Bordetella pertussis BP2326 (Polysaccharide deacetylase) [Q7VWD4]

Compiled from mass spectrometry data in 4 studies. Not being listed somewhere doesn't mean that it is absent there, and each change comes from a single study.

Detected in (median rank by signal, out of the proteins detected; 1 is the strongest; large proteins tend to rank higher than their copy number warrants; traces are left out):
* cultured cells [#920 of 1500 (3 studies, 860 to 950)]

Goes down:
* Bordetella pertussis Tohama I cultured in Steiner-Scholte medium; hfq deletion vs wild type, both in iron-depleted medium: quantified only in WT iron-depleted (n=4)
* Bordetella pertussis Tohama I cultured in Steiner-Scholte medium; iron-depleted vs iron-replete medium, hfq mutant: quantified only in hfq mutant iron-replete (n=4)